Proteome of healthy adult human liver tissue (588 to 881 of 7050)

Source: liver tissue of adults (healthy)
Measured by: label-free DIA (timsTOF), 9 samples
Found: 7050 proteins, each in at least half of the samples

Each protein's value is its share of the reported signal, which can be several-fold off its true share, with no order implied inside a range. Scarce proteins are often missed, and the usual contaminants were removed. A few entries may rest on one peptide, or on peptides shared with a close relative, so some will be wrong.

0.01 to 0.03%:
Gene	Protein
AARS1	Alanine--tRNA ligase, cytoplasmic
AASS	Alpha-aminoadipic semialdehyde synthase, mitochondrial
ABCD3	ATP-binding cassette sub-family D member 3
ABHD14B	Putative protein-lysine deacylase ABHD14B
ACACB	Acetyl-CoA carboxylase 2
ACAD11	Acyl-CoA dehydrogenase family member 11
ACAT2	Acetyl-CoA acetyltransferase, cytosolic
ACSM5	Acyl-coenzyme A synthetase ACSM5, mitochondrial
ACTA2	Actin, aortic smooth muscle
ACTB	Actin, cytoplasmic 1
ACTR3	Actin-related protein 3
AFG3L2	Mitochondrial inner membrane m-AAA protease component AFG3L2
AKR1D1	Aldo-keto reductase family 1 member D1
AKR7A2	Aflatoxin B1 aldehyde reductase member 2
AMBP	Protein AMBP
AMDHD1	Probable imidazolonepropionase
ANPEP	Aminopeptidase N
ANXA1	Annexin A1
ANXA11	Annexin A11
ANXA2	Annexin A2
ANXA7	Annexin A7
AP2A2	AP-2 complex subunit alpha-2
APEH	Acylamino-acid-releasing enzyme
APOA2	Apolipoprotein A-II
APOC1	Apolipoprotein C-I
APOD	Apolipoprotein D
APOL2	Apolipoprotein L2
ARCN1	Coatomer subunit delta
ARF1	ADP-ribosylation factor 1
ARF4	ADP-ribosylation factor 4
ARHGDIA	Rho GDP-dissociation inhibitor 1
ARPC4	Actin-related protein 2/3 complex subunit 4
ASAH1	Acid ceramidase
ASGR1	Asialoglycoprotein receptor 1
ASGR2	Asialoglycoprotein receptor 2
ATP2A2	Sarcoplasmic/endoplasmic reticulum calcium ATPase 2
ATP5F1C	ATP synthase F(1) complex subunit gamma, mitochondrial
ATP5MF-PTCD1	Pentatricopeptide repeat-containing protein 1, mitochondrial
ATP5MK	ATP synthase F(0) complex subunit k, mitochondrial
B2M	Beta-2-microglobulin
BCAP31	B-cell receptor-associated protein 31
BCKDK	Branched-chain alpha-ketoacid dehydrogenase kinase
BCL2L13	Bcl-2-like protein 13
BDH2	Dehydrogenase/reductase SDR family member 6
C1QBP	Complement component 1 Q subcomponent-binding protein, mitochondrial
C4A	Complement C4-A
CAND1	Cullin-associated NEDD8-dissociated protein 1
CAP1	Adenylyl cyclase-associated protein 1
CAPZA1	F-actin-capping protein subunit alpha-1
CAPZB	F-actin-capping protein subunit beta
CBS	Cystathionine beta-synthase
CCT2	T-complex protein 1 subunit beta
CCT3	T-complex protein 1 subunit gamma
CCT6A	T-complex protein 1 subunit zeta
CCT7	T-complex protein 1 subunit eta
CD9	CD9 antigen
CD99	CD99 antigen
CDH2	Cadherin-2
CFL2	Cofilin-2
CISD2	CDGSH iron-sulfur domain-containing protein 2
CLIC1	Chloride intracellular channel protein 1
CNN3	Calponin-3
CNPY2	Protein canopy homolog 2
COASY	Bifunctional coenzyme A synthase
COL14A1	Collagen alpha-1(XIV) chain
COPA	Coatomer subunit alpha
COX6B1	Cytochrome c oxidase subunit 6B1
COX7C	Cytochrome c oxidase subunit 7C, mitochondrial
CP	Ceruloplasmin
CRAT	Carnitine O-acetyltransferase
CSTB	Cystatin-B
CTNNA1	Catenin alpha-1
CTNND1	Catenin delta-1
CTTN	Src substrate cortactin
CUX1	Homeobox protein cut-like 1
CYCS	Cytochrome c
CYP27A1	Sterol 26-hydroxylase, mitochondrial
CYP4A11	Cytochrome P450 4A11
CYP4F3	Cytochrome P450 4F3
CYP8B1	7-alpha-hydroxycholest-4-en-3-one 12-alpha-hydroxylase
DBT	Lipoamide acyltransferase component of branched-chain alpha-keto acid dehydrogenase complex, mitochondrial
DCTN2	Dynactin subunit 2
DHCR24	Delta(24)-sterol reductase
DHRS1	Dehydrogenase/reductase SDR family member 1
DHX16	Pre-mRNA-splicing factor ATP-dependent RNA helicase DHX16
DIAPH1	Protein diaphanous homolog 1
DLD	Dihydrolipoyl dehydrogenase, mitochondrial
DNPEP	Aspartyl aminopeptidase
DSTN	Destrin
EBP	3-beta-hydroxysteroid-Delta(8),Delta(7)-isomerase
ECHDC3	Enoyl-CoA hydratase domain-containing protein 3, mitochondrial
EIF3C	Eukaryotic translation initiation factor 3 subunit C
EIF3F	Eukaryotic translation initiation factor 3 subunit F
EIF4B	Eukaryotic translation initiation factor 4B
EIF4G1	Eukaryotic translation initiation factor 4 gamma 1
EIF4H	Eukaryotic translation initiation factor 4H
EIF5A	Eukaryotic translation initiation factor 5A-1
ENTPD5	Nucleoside diphosphate phosphatase ENTPD5
ERH	Enhancer of rudimentary homolog
ERLIN2	Erlin-2
ERP44	Endoplasmic reticulum resident protein 44
FAHD1	Oxaloacetate tautomerase FAHD1, mitochondrial
FAM162A	Protein FAM162A
FDPS	Farnesyl pyrophosphate synthase
FDX1	Adrenodoxin, mitochondrial
FIS1	Mitochondrial fission 1 protein
FKBP3	Peptidyl-prolyl cis-trans isomerase FKBP3
FUCA1	Tissue alpha-L-fucosidase
GALT	Galactose-1-phosphate uridylyltransferase
GAMT	Guanidinoacetate N-methyltransferase
GGT1	Glutathione hydrolase 1 proenzyme
GGT5	Glutathione hydrolase 5 proenzyme
GGT7	Glutathione hydrolase 7
GRPEL1	GrpE protein homolog 1, mitochondrial
GSN	Gelsolin
GSTT1	Glutathione S-transferase theta-1
GYS2	Glycogen [starch] synthase, liver
H0YC42	Tumor protein D52
H1-0	Histone H1.0
H3-3A	Histone H3.3
H6PD	GDH/6PGL endoplasmic bifunctional protein
HDHD3	Haloacid dehalogenase-like hydrolase domain-containing protein 3
HDLBP	Vigilin
HEBP2	Heme-binding protein 2
HEXB	Beta-hexosaminidase subunit beta
HMGB1	High mobility group protein B1
HNRNPR	Heterogeneous nuclear ribonucleoprotein R
HOGA1	4-hydroxy-2-oxoglutarate aldolase, mitochondrial
HPRT1	Hypoxanthine-guanine phosphoribosyltransferase
HRG	Histidine-rich glycoprotein
HSD17B11	Estradiol 17-beta-dehydrogenase 11
HSD17B8	(3R)-3-hydroxyacyl-CoA dehydrogenase
HYOU1	Hypoxia up-regulated protein 1
IARS2	Isoleucine--tRNA ligase, mitochondrial
IDI1	Isopentenyl-diphosphate Delta-isomerase 1
IGHA1	Immunoglobulin heavy constant alpha 1
IGKV3D-11/IGKV3-11	Immunoglobulin kappa variable 3D-11
IGLC2/IGLC3	Immunoglobulin lambda constant 2
IGLL1	Immunoglobulin lambda-like polypeptide 1
ILF3	Interleukin enhancer-binding factor 3
ILVBL	2-hydroxyacyl-CoA lyase 2
ISOC1	Isochorismatase domain-containing protein 1
ITGB1	Integrin beta-1
KHSRP	Far upstream element-binding protein 2
KIF5B	Kinesin-1 heavy chain
KNG1	Kininogen-1
KYNU	Kynureninase
LAMP1	Lysosome-associated membrane glycoprotein 1
LDHB	L-lactate dehydrogenase B chain
LMAN1	Protein ERGIC-53
LMNB1	Lamin-B1
LTA4H	Leukotriene A-4 hydrolase
MAIP1	m-AAA protease-interacting protein 1, mitochondrial
MAT2A	S-adenosylmethionine synthase isoform type-2
MBL2	Mannose-binding protein C
MCEE	Methylmalonyl-CoA epimerase, mitochondrial
MLEC	Malectin
MPDU1	Mannose-P-dolichol utilization defect 1 protein
MSN	Moesin
MTDH	Protein LYRIC
MTHFS	5-formyltetrahydrofolate cyclo-ligase
MYL9	Myosin regulatory light polypeptide 9
MYO1B	Unconventional myosin-Ib
NANS	N-acetylneuraminate-9-phosphate synthase
NAPA	Alpha-soluble NSF attachment protein
NBEAL2	Neurobeachin-like protein 2
NDUFA8	NADH dehydrogenase [ubiquinone] 1 alpha subcomplex subunit 8
NDUFA9	NADH dehydrogenase [ubiquinone] 1 alpha subcomplex subunit 9, mitochondrial
NDUFAB1	Acyl carrier protein, mitochondrial
NDUFB1	NADH dehydrogenase [ubiquinone] 1 beta subcomplex subunit 1
NDUFB10	NADH dehydrogenase [ubiquinone] 1 beta subcomplex subunit 10
NDUFB8	NADH dehydrogenase [ubiquinone] 1 beta subcomplex subunit 8, mitochondrial
NDUFS1	NADH-ubiquinone oxidoreductase 75 kDa subunit, mitochondrial
NDUFS3	NADH dehydrogenase [ubiquinone] iron-sulfur protein 3, mitochondrial
NDUFV1	NADH dehydrogenase [ubiquinone] flavoprotein 1, mitochondrial
NHERF1	Na(+)/H(+) exchange regulatory cofactor NHE-RF1
NNMT	Nicotinamide N-methyltransferase
NUDC	Nuclear migration protein nudC
NUDT5	ADP-sugar pyrophosphatase
OCIAD1	OCIA domain-containing protein 1
OGDH	2-oxoglutarate dehydrogenase complex component E1
PAFAH1B2	Platelet-activating factor acetylhydrolase IB subunit alpha2
PALM3	Paralemmin-3
PCCA	Propionyl-CoA carboxylase alpha chain, mitochondrial
PCK1	Phosphoenolpyruvate carboxykinase, cytosolic [GTP]
PCMT1	Protein-L-isoaspartate(D-aspartate) O-methyltransferase
PCYOX1	Prenylcysteine oxidase 1
PCYT2	Ethanolamine-phosphate cytidylyltransferase
PDLIM1	PDZ and LIM domain protein 1
PGLS	6-phosphogluconolactonase
PHYH	Phytanoyl-CoA dioxygenase, peroxisomal
PLEK2	Pleckstrin-2
PLPBP	Pyridoxal phosphate homeostasis protein
PMPCA	Mitochondrial-processing peptidase subunit alpha
PON2	Paraoxonase
PPIF	Peptidyl-prolyl cis-trans isomerase F, mitochondrial
PPM1A	Protein phosphatase 1A
PPP1R7	Protein phosphatase 1 regulatory subunit 7
PSMA4	Proteasome subunit alpha type-4
PSMA6	Proteasome subunit alpha type-6
PSMB2	Proteasome subunit beta type-2
PSMB4	Proteasome subunit beta type-4
PSMB6	Proteasome subunit beta type-6
PSMC1	26S proteasome regulatory subunit 4
PTMA	Prothymosin alpha
PURA	Transcriptional activator protein Pur-alpha
PYGB	Glycogen phosphorylase, brain form
RAB10	Ras-related protein Rab-10
RAB1A	Ras-related protein Rab-1A
RAN	GTP-binding nuclear protein Ran
RANBP1	Ran-specific GTPase-activating protein
RARS1	Arginine--tRNA ligase, cytoplasmic
RCN1	Reticulocalbin-1
RDH11	Retinol dehydrogenase 11
REEP6	Receptor expression-enhancing protein 6
RHOA	Transforming protein RhoA
RNASET2	Ribonuclease T2
RPL13	Large ribosomal subunit protein eL13
RPL17	Large ribosomal subunit protein uL22
RPL18	Large ribosomal subunit protein eL18
RPL22	Large ribosomal subunit protein eL22
RPL23A	Large ribosomal subunit protein uL23
RPL27	Large ribosomal subunit protein eL27
RPL35A	Large ribosomal subunit protein eL33
RPL9	Large ribosomal subunit protein uL6
RPN2	Dolichyl-diphosphooligosaccharide--protein glycosyltransferase subunit 2
RPS15	Small ribosomal subunit protein uS19
RPS20	Small ribosomal subunit protein uS10
RPS21	Small ribosomal subunit protein eS21
RPS23	Small ribosomal subunit protein uS12
RPS3A	Small ribosomal subunit protein eS1
RPS5	Small ribosomal subunit protein uS7
RPS6	Small ribosomal subunit protein eS6
RPS8	Small ribosomal subunit protein eS8
RSU1	Ras suppressor protein 1
S100A8	Protein S100-A8
SARNP	SAP domain-containing ribonucleoprotein
SARS1	Serine--tRNA ligase, cytoplasmic
SCARB1	Scavenger receptor class B member 1
SCARB2	Lysosome membrane protein 2
SCCPDH	Saccharopine dehydrogenase-like oxidoreductase
SEC31A	Protein transport protein Sec31A
SEPTIN7	Septin-7
SERBP1	SERPINE1 mRNA-binding protein 1
SERPING1	Plasma protease C1 inhibitor
SET	Protein SET
SLC22A1	Solute carrier family 22 member 1
SLC25A10	Mitochondrial dicarboxylate carrier
SLC25A6	ADP/ATP translocase 3
SLC27A2	Long-chain fatty acid transport protein 2
SND1	Staphylococcal nuclease domain-containing protein 1
SNTB1	Beta-1-syntrophin
SPCS2	Signal peptidase complex subunit 2
SPRYD4	SPRY domain-containing protein 4
SQOR	Sulfide:quinone oxidoreductase, mitochondrial
SRSF3	Serine/arginine-rich splicing factor 3
SRSF4	Serine/arginine-rich splicing factor 4
SSR1	Translocon-associated protein subunit alpha
SSR4	Translocon-associated protein subunit delta
STBD1	Starch-binding domain-containing protein 1
STT3A	Dolichyl-diphosphooligosaccharide--protein glycosyltransferase subunit STT3A
SUB1	Activated RNA polymerase II transcriptional coactivator p15
SUCLG1	Succinate--CoA ligase [ADP/GDP-forming] subunit alpha, mitochondrial
SUMF2	Inactive C-alpha-formylglycine-generating enzyme 2
SUMO3	Small ubiquitin-related modifier 3
SUOX	Sulfite oxidase, mitochondrial
TAF15	TATA-binding protein-associated factor 2N
TAGLN	Transgelin
TFAM	Transcription factor A, mitochondrial
TFG	Protein TFG
TGFBI	Transforming growth factor-beta-induced protein ig-h3
TLN2	Talin-2
TMED10	Transmembrane emp24 domain-containing protein 10
TMPO	Thymopoietin
TPD52L2	Tumor protein D54
TPM2	Tropomyosin beta chain
TPT1	Translationally-controlled tumor protein
TUFM	Elongation factor Tu, mitochondrial
TXNDC17	Thioredoxin domain-containing protein 17
UBE2V1	Ubiquitin-conjugating enzyme E2 variant 1
UBXN1	UBX domain-containing protein 1
UGGT1	UDP-glucose:glycoprotein glucosyltransferase 1
UGT1A4	UDP-glucuronosyltransferase 1A4
UQCRC1	Cytochrome b-c1 complex subunit 1, mitochondrial
UQCRQ	Cytochrome b-c1 complex subunit 8
UROC1	Urocanate hydratase
USO1	General vesicular transport factor p115
VAMP3	Vesicle-associated membrane protein 3
VAPB	Vesicle-associated membrane protein-associated protein B/C
VDAC3	Non-selective voltage-gated ion channel VDAC3
XDH	Xanthine dehydrogenase/oxidase
XRCC6	X-ray repair cross-complementing protein 6
YBX1	Y-box-binding protein 1
ZC3H11A	Zinc finger CCCH domain-containing protein 11A